XP_020940899.1 – rho GTPase-activating protein 1 isoform X2 in Sus scrofa

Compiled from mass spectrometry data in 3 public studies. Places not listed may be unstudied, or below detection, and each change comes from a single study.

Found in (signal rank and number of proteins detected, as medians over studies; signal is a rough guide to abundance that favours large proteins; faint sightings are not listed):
  muscle satellite cells — no. 1200 of 2700 (1 study)
  skeletal muscle — no. 1100 of 2100 (1 study)
  heart — no. 1100 of 1700 (1 study)

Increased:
  differentiated vs proliferating, DMD, in satellite cells isolated from skeletal muscle of 3-day-old pigs and expanded in culture: 1.6x (n=4)
  DMD exon 52 deletion vs wild type, younger than 1 week, in skeletal muscle of domestic pigs: 2x (n=4)